TG 4:0_18:1_18:2

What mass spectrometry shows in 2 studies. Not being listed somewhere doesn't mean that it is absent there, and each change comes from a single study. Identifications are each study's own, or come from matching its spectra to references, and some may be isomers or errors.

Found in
heart (Rattus norvegicus); 1 study
kidney (Rattus norvegicus); 1 study
lung (Rattus norvegicus); 1 study
liver (Rattus norvegicus); 1 study

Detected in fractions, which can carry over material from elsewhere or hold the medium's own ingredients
skeletal muscle, mitochondria (Mus musculus); 1 study